Extracellular soluble proteome of late-stage Sporocytophaga myxococcoides cultures [1-268 of 536]

Sporocytophaga myxococcoides degrades crystalline cellulose while attached to it. It has no cellulosome and uses the type IX secretion system to export many of its surface and secreted proteins. Proteins in the cell-free supernatant of late cultures grown on filter paper, taken when the paper had visibly disintegrated, were concentrated by acetone precipitation.

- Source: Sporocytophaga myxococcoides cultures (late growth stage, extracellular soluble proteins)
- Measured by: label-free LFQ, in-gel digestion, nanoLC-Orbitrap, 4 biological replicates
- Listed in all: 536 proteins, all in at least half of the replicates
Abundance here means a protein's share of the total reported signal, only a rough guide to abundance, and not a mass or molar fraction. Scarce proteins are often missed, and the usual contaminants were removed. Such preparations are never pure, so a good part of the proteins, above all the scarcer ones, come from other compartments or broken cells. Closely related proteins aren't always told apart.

- MYP_4245, beta-glucosidase; 56000 ppm
- MYP_109, Isocitrate dehydrogenase [NADP]; 45000 ppm
- eno, Enolase; 44000 ppm
- MYP_3455, Putative carbohydrate-active enzyme; 39000 ppm
- MYP_3551, Tail protein; 36000 ppm
- MYP_1887, Superoxide dismutase; 30000 ppm
- MYP_505, OmpA-like domain-containing protein; 28000 ppm
- MYP_3502, Uncharacterized protein; 25000 ppm
- MYP_4286, Glyceraldehyde-3-phosphate dehydrogenase; 24000 ppm
- MYP_4845, Transcriptional regulator; 23000 ppm
- metK, S-adenosylmethionine synthase; 22000 ppm
- MYP_19, branched-chain-amino-acid transaminase; 21000 ppm
- MYP_925, DUF3575 domain-containing protein; 20000 ppm
- MYP_61, Dihydrolipoyl dehydrogenase; 20000 ppm
- MYP_39, Aminotransferase; 19000 ppm
- clpP, ATP-dependent Clp protease proteolytic subunit; 18000 ppm
- MYP_74, Outer membrane protein beta-barrel domain-containing protein; 15000 ppm
- MYP_1583, cellulase; 12000 ppm
- sucC, Succinate--CoA ligase [ADP-forming] subunit beta; 12000 ppm
- MYP_4242, Uncharacterized protein; 11000 ppm
- MYP_4241, Uncharacterized protein; 9700 ppm
- MYP_1170, Acetylornithine deacetylase; 9300 ppm
- MYP_327, Endoglucanase; 9300 ppm
- MYP_938, Gliding motility-like protein; 9200 ppm
- MYP_1661, Peptide ABC transporter substrate-binding protein; 8400 ppm
- MYP_4697, Uncharacterized protein; 8100 ppm
- MYP_563, Exoglucanase B; 7900 ppm
- MYP_1856, Glutamate synthase [NADPH] large chain; 7700 ppm
- pgi, Glucose-6-phosphate isomerase; 7300 ppm
- glyA, Serine hydroxymethyltransferase; 6900 ppm
- MYP_935, Gliding motility-like protein; 6800 ppm
- MYP_3603, Uncharacterized protein; 6500 ppm
- MYP_4853, Type IX secretion system protein PorV domain-containing protein; 6300 ppm
- MYP_805, Citrate synthase; 6100 ppm
- MYP_2256, phosphoserine transaminase; 5900 ppm
- atpA, ATP synthase subunit alpha; 5800 ppm
- argC, N-acetyl-gamma-glutamyl-phosphate reductase; 5500 ppm
- atpD, ATP synthase subunit beta; 5400 ppm
- MYP_539, Glutamine synthetase; 5000 ppm
- MYP_1642, Outer membrane protein beta-barrel domain-containing protein; 4900 ppm
- MYP_4442, Fructose-bisphosphate aldolase; 4800 ppm
- MYP_2112, cellulase; 4700 ppm
- MYP_2457, Ragb/susd domain protein; 4700 ppm, detected in 3 of 4
- sucD, Succinate--CoA ligase [ADP-forming] subunit alpha; 4600 ppm
- MYP_1448, succinate dehydrogenase; 4500 ppm
- tpiA, Triosephosphate isomerase; 4400 ppm
- MYP_3811, Endoglucanase; 4100 ppm
- MYP_4462, ATPase BadF/BadG/BcrA/BcrD type domain-containing protein; 3800 ppm
- MYP_1185, Endoglucanase; 3800 ppm
- rplK, Large ribosomal subunit protein uL11; 3600 ppm
- pfkA, ATP-dependent 6-phosphofructokinase; 3500 ppm
- MYP_4968, Endoglucanase; 3500 ppm
- MYP_2344, Chromosome segregation ATPase; 3500 ppm
- tuf, Elongation factor Tu; 3400 ppm
- MYP_538, Secretion system C-terminal sorting domain-containing protein; 3100 ppm
- MYP_148, Alginate export domain-containing protein; 3000 ppm
- MYP_3831, Peptidyl-prolyl cis-trans isomerase; 3000 ppm
- MYP_1447, Succinate dehydrogenase/fumarate reductase, Fe-S protein subunit; 2900 ppm
- ahcY, Adenosylhomocysteinase; 2900 ppm
- rpoC, DNA-directed RNA polymerase subunit beta'; 2900 ppm
- ilvC, Ketol-acid reductoisomerase (NADP(+)); 2900 ppm
- mdh, Malate dehydrogenase; 2700 ppm
- MYP_4752, Molybdopterin oxidoreductase; 2700 ppm
- tal, Probable transaldolase; 2600 ppm
- MYP_4362, Membrane protein LemA; 2600 ppm
- rplD, Large ribosomal subunit protein uL4; 2600 ppm
- MYP_3406, DUF4468 domain-containing protein; 2500 ppm
- MYP_953, Outer membrane peptidoglycan-associated lipoprotein; 2500 ppm
- MYP_1564, DUF5723 domain-containing protein; 2500 ppm
- MYP_4029, Uncharacterized protein; 2400 ppm
- MYP_413, TonB-dependent receptor plug; 2300 ppm
- MYP_1794, cellulase; 2300 ppm
- MYP_1970, 3-hydroxyacyl-CoA dehydrogenase; 2300 ppm
- MYP_1657, Gliding motility-like protein; 2300 ppm
- aspS, Aspartate--tRNA ligase; 2200 ppm
- MYP_4929, Deoxyhypusine synthase; 2200 ppm
- MYP_2705, O-acetylhomoserine sulfhydrylase; 2200 ppm
- MYP_977, Nucleotidyltransferase; 2100 ppm
- groEL, Chaperonin GroEL; 2100 ppm
- ilvD, Dihydroxy-acid dehydratase; 2100 ppm
- MYP_782, Penicillin-binding protein activator LpoB; 2100 ppm, detected in 3 of 4
- MYP_3893, Uncharacterized protein; 2000 ppm
- MYP_937, Gliding motility-like protein; 2000 ppm
- metE, 5-methyltetrahydropteroyltriglutamate--homocysteine methyltransferase; 2000 ppm
- MYP_1857, Glutamate synthase (NADH) small subunit; 2000 ppm
- rplN, Large ribosomal subunit protein uL14; 2000 ppm
- rplY, Large ribosomal subunit protein bL25; 2000 ppm
- MYP_4244, Uncharacterized protein; 2000 ppm
- MYP_4667, Acetyltransferase component of pyruvate dehydrogenase complex; 1900 ppm
- rpsB, Small ribosomal subunit protein uS2; 1900 ppm
- MYP_924, Alpha-2-macroglobulin domain-containing protein; 1900 ppm
- MYP_4774, Peptidase M42; 1800 ppm
- MYP_934, Bacteroidetes-specific membrane protein; 1800 ppm
- dapA, 4-hydroxy-tetrahydrodipicolinate synthase; 1800 ppm
- MYP_1972, Acyl-CoA dehydrogenase; 1700 ppm
- MYP_705, Electron transfer flavoprotein alpha/beta-subunit N-terminal domain-containing protein; 1700 ppm
- MYP_3077, LmbE family protein; 1700 ppm
- MYP_4444, fructose-bisphosphate aldolase; 1700 ppm
- MYP_921, Cation eflux system protein; 1700 ppm
- MYP_3708, Cystathionine beta-lyase/cystathionine gamma-synthase; 1700 ppm
- MYP_957, Pseudouridine synthase; 1700 ppm, detected in 3 of 4
- MYP_1956, Probable Peroxiredoxin; 1700 ppm
- MYP_2911, CHU large protein; 1700 ppm
- MYP_4008, Putative outer membrane protein; 1700 ppm, detected in 3 of 4
- MYP_2456, TonB-denpendent receptor; 1700 ppm
- MYP_57, ATP-dependent Clp protease, ATP-binding subunit; 1600 ppm
- MYP_4830, Outer membrane protein assembly factor BamA; 1600 ppm
- MYP_1257, Delta-aminolevulinic acid dehydratase; 1600 ppm
- MYP_920, Outer membrane efflux protein; 1600 ppm
- dnaK, Chaperone protein DnaK; 1600 ppm
- MYP_2666, Glycoside hydrolase family 5 domain-containing protein; 1600 ppm, detected in 3 of 4
- MYP_1181, Threonine synthase; 1600 ppm, detected in 3 of 4
- MYP_63, UDP-glucose 4-epimerase; 1500 ppm
- MYP_1744, Thioredoxin domain-containing protein; 1500 ppm
- rpsE, Small ribosomal subunit protein uS5; 1500 ppm
- MYP_3389, Dihydroorotase; 1500 ppm
- MYP_1331, Large ribosomal subunit protein uL2; 1500 ppm
- rpoB, DNA-directed RNA polymerase subunit beta; 1500 ppm
- MYP_1045, Glucose sorbosone dehydrogenase; 1500 ppm
- MYP_758, Transketolase; 1500 ppm
- pgk, Phosphoglycerate kinase; 1400 ppm
- MYP_1806, Aldose 1-epimerase; 1400 ppm
- argF', N-succinylornithine carbamoyltransferase; 1400 ppm
- MYP_2133, 30S ribosomal protein S1; 1400 ppm
- MYP_2156, cellulase; 1400 ppm
- MYP_2694, Peptidase M3; 1400 ppm
- MYP_962, YicC family protein; 1400 ppm
- gcvP, Glycine dehydrogenase (decarboxylating); 1300 ppm
- asnS, Asparagine--tRNA ligase; 1300 ppm
- MYP_2247, glutaryl-CoA dehydrogenase (ETF); 1300 ppm
- MYP_147, Nitrate ABC transporter; 1300 ppm
- MYP_3127, Type 2A encapsulin shell protein SrpI-like domain-containing protein; 1200 ppm
- MYP_767, Uncharacterized protein; 1200 ppm
- rplF, Large ribosomal subunit protein uL6; 1200 ppm
- MYP_3725, Cell envelope biogenesis protein OmpA; 1200 ppm
- leuB, 3-isopropylmalate dehydrogenase; 1200 ppm
- MYP_4758, CRISPR associated protein Cas6 C-terminal domain-containing protein; 1100 ppm
- MYP_2043, Dihydrolipoyllysine-residue succinyltransferase component of 2-oxoglutarate dehydrogenase complex; 1100 ppm
- rplC, Large ribosomal subunit protein uL3; 1100 ppm
- fumC, Fumarate hydratase class II; 1100 ppm
- MYP_3810, Pyruvate kinase; 1100 ppm
- MYP_4349, Beta-glucanase; 1100 ppm
- MYP_897, Uncharacterized protein; 1100 ppm
- MYP_1176, argininosuccinate synthase; 1000 ppm
- MYP_3347, Extradiol dioxygenase; 1000 ppm, detected in 3 of 4
- MYP_1971, acetyl-CoA C-acyltransferase; 1000 ppm
- nuoD, NADH-quinone oxidoreductase subunit D; 1000 ppm
- pyrB, Aspartate carbamoyltransferase; 990 ppm
- MYP_2342, 3-deoxy-8-phosphooctulonate synthase; 970 ppm
- MYP_994, Uncharacterized protein; 950 ppm
- MYP_4753, Cytochrome c, mono-and diheme variant; 950 ppm, detected in 3 of 4
- MYP_470, Alpha-glucan phosphorylase; 940 ppm
- rpsD, Small ribosomal subunit protein uS4; 920 ppm
- MYP_4816, UDP-glucose 6-dehydrogenase; 920 ppm
- MYP_4729, KWG repeat-containing protein; 910 ppm
- MYP_4037, 2,3,4,5-tetrahydropyridine-2,6-dicarboxylate N-succinyltransferase; 890 ppm
- MYP_4459, Periplasmic chaperone PpiD; 890 ppm
- ftsH, ATP-dependent zinc metalloprotease FtsH; 870 ppm
- MYP_757, Ig-like domain-containing protein; 870 ppm
- MYP_768, Integral outer membrane protein; 830 ppm
- MYP_759, Transketolase; 820 ppm
- MYP_1565, Uncharacterized protein; 820 ppm
- MYP_2300, ADP-glyceromanno-heptose 6-epimerase; 810 ppm
- MYP_2725, Tetracyclin repressor-like C-terminal domain-containing protein; 800 ppm, detected in 3 of 4
- MYP_4133, Sec translocon accessory complex subunit YajC; 790 ppm
- MYP_1220, Glyceraldehyde-3-phosphate dehydrogenase; 790 ppm
- MYP_3552, Phage tail protein; 780 ppm
- MYP_2045, Dihydrolipoyl dehydrogenase; 780 ppm
- MYP_552, Glutamine synthetase; 770 ppm
- MYP_3209, Secretion system C-terminal sorting domain-containing protein; 770 ppm
- MYP_3562, Uncharacterized protein; 770 ppm
- MYP_31, Uncharacterized protein; 760 ppm
- frr, Ribosome-recycling factor; 760 ppm, detected in 3 of 4
- MYP_1442, chorismate mutase; 750 ppm
- rplA, Large ribosomal subunit protein uL1; 730 ppm
- MYP_4572, Peptidyl-prolyl cis-trans isomerase; 720 ppm
- MYP_4249, Histidine ammonia-lyase; 710 ppm
- MYP_92, Thioredoxin domain-containing protein; 710 ppm
- hisG, ATP phosphoribosyltransferase; 710 ppm
- MYP_1364, DUF4468 domain-containing protein; 700 ppm
- MYP_3429, Beta-glycosidase-like protein; 700 ppm
- rplV, Large ribosomal subunit protein uL22; 690 ppm
- secD, Multifunctional fusion protein; 690 ppm
- MYP_607, Phosphate starvation protein PhoH; 690 ppm
- rplI, Large ribosomal subunit protein bL9; 680 ppm, detected in 3 of 4
- MYP_1622, TonB-dependent receptor; 680 ppm
- MYP_1173, Acetylornithine aminotransferase; 680 ppm
- MYP_3559, Uncharacterized protein; 680 ppm
- fusA, Elongation factor G; 670 ppm, detected in 3 of 4
- MYP_4446, Carbamoyl-phosphate synthase large chain; 660 ppm
- glyQS, Glycine--tRNA ligase; 660 ppm
- MYP_1760, peptidylprolyl isomerase; 660 ppm
- MYP_1026, Aminopeptidase; 650 ppm, detected in 3 of 4
- dapB, 4-hydroxy-tetrahydrodipicolinate reductase; 650 ppm
- MYP_3689, Glycoside hydrolase family protein; 650 ppm, detected in 3 of 4
- MYP_2017, Phosphate-binding protein; 640 ppm
- MYP_992, aldehyde dehydrogenase (NAD(+)); 640 ppm
- MYP_3999, TonB-dependent receptor plug domain-containing protein; 630 ppm
- folD, Bifunctional protein FolD; 630 ppm, detected in 3 of 4
- rpsG, Small ribosomal subunit protein uS7; 630 ppm
- MYP_504, Pyruvate dehydrogenase subunit beta; 620 ppm
- MYP_1051, Uncharacterized protein; 620 ppm
- atpG, ATP synthase gamma chain; 610 ppm, detected in 3 of 4
- rpsJ, Small ribosomal subunit protein uS10; 610 ppm, detected in 3 of 4
- MYP_3828, Peroxiredoxin; 610 ppm, detected in 3 of 4
- secA, Protein translocase subunit SecA; 610 ppm
- MYP_4815, UDP-glucuronate decarboxylase; 590 ppm
- rho, Transcription termination factor Rho; 570 ppm
- MYP_1809, 2-isopropylmalate synthase; 570 ppm
- MYP_4131, Isocitrate dehydrogenase; 560 ppm
- rplT, Large ribosomal subunit protein bL20; 560 ppm
- MYP_1909, beta-glucosidase; 560 ppm
- MYP_3555, Contractile injection system tube protein N-terminal domain-containing protein; 560 ppm
- metG, Methionine--tRNA ligase; 560 ppm
- rplJ, Large ribosomal subunit protein uL10; 560 ppm, detected in 3 of 4
- leuC, 3-isopropylmalate dehydratase large subunit; 540 ppm
- MYP_3807, 3-oxoacyl-[acyl-carrier-protein] synthase 2; 530 ppm, detected in 3 of 4
- MYP_232, Thioredoxin peroxidase; 530 ppm
- MYP_2132, OmpA-like domain-containing protein; 520 ppm, detected in 3 of 4
- MYP_3790, UDP-N-acetylglucosamine acyltransferase; 510 ppm
- clpB, Chaperone protein ClpB; 510 ppm
- MYP_3756, Arylsulfatase; 510 ppm
- MYP_3686, Dihydrolipoamide acetyltransferase component of pyruvate dehydrogenase complex; 500 ppm
- gmd, GDP-mannose 4,6-dehydratase; 500 ppm, detected in 3 of 4
- rplE, Large ribosomal subunit protein uL5; 500 ppm
- MYP_1179, Bifunctional aspartokinase I/homoserine dehydrogenase I; 500 ppm
- MYP_4763, Aconitate hydratase A; 490 ppm
- asd, Aspartate-semialdehyde dehydrogenase; 480 ppm
- MYP_4281, LysM repeat-containing protein; 480 ppm
- MYP_2203, Biotin carboxylase; 470 ppm
- MYP_778, Uncharacterized protein; 470 ppm, detected in 3 of 4
- MYP_3540, Phosphoenolpyruvate carboxylase; 470 ppm
- MYP_1375, Hemin receptor; 470 ppm
- MYP_1940, Outer membrane protein beta-barrel domain-containing protein; 460 ppm
- rpoA, DNA-directed RNA polymerase subunit alpha; 440 ppm
- MYP_4638, Anti-sigma factor antagonist; 440 ppm
- MYP_1193, Pyruvate carboxylase; 430 ppm
- MYP_3126, cysteine desulfurase; 430 ppm
- pyrH, Uridylate kinase; 420 ppm
- MYP_3427, Secretion system C-terminal sorting domain-containing protein; 420 ppm, detected in 2 of 4
- efp, Elongation factor P; 420 ppm
- MYP_2025, AraC family transcriptional regulator; 410 ppm
- MYP_3553, Conserved hypothetical phage tail region protein; 410 ppm
- ilvA, L-threonine dehydratase; 400 ppm
- purA, Adenylosuccinate synthetase; 400 ppm, detected in 3 of 4
- rplS, Large ribosomal subunit protein bL19; 400 ppm
- MYP_4440, Outer membrane integrity protein; 400 ppm
- MYP_1758, Nucleoside diphosphate kinase; 400 ppm
- MYP_3099, Uncharacterized protein; 390 ppm
- MYP_4163, Aminopeptidase N; 390 ppm, detected in 3 of 4
- MYP_1335, 50S ribosomal protein L16; 380 ppm, detected in 3 of 4
- guaA, GMP synthase [glutamine-hydrolyzing]; 380 ppm
- MYP_3545, Peptidase C14, caspase catalytic subunit p20, putative; 380 ppm
- MYP_1602, beta-glucosidase; 370 ppm
- hppA, Putative K(+)-stimulated pyrophosphate-energized sodium pump; 360 ppm
- MYP_100, Leucine-rich repeat-containing protein; 360 ppm
- MYP_2033, DUF4270 domain-containing protein; 360 ppm, detected in 3 of 4
- MYP_2641, Thioredoxin reductase; 360 ppm
- MYP_60, 3-oxoacyl-[acyl-carrier-protein] reductase; 360 ppm
- MYP_1146, DUF5723 domain-containing protein; 350 ppm
- MYP_2040, Glycosyl transferase family 2; 350 ppm
- rnr, Ribonuclease R; 350 ppm, detected in 3 of 4
- infB, Translation initiation factor IF-2; 350 ppm
- MYP_4391, Uncharacterized protein; 350 ppm
- pdxJ, Pyridoxine 5'-phosphate synthase; 350 ppm
- MYP_1814, Acetolactate synthase; 350 ppm, detected in 3 of 4
- MYP_3800, Dipeptidyl-peptidase; 340 ppm
- MYP_3787, Secretion system C-terminal sorting domain-containing protein; 340 ppm, detected in 3 of 4

Carbohydrate-active enzymes are prominent: a beta-glucosidase (MYP_4245) ranks first and a putative carbohydrate-active enzyme (MYP_3455) fourth, with several cellulases and endoglucanases (MYP_1583, MYP_327, MYP_2112, MYP_3811, MYP_1185) and exoglucanase B also detected. Abundant cytoplasmic enzymes such as isocitrate dehydrogenase, enolase and glyceraldehyde-3-phosphate dehydrogenase suggest cell lysis in these old cultures, or release in membrane vesicles, so not every protein here is actively secreted. Values are each protein's percentage share of the fraction's summed LFQ intensity, not absolute amounts.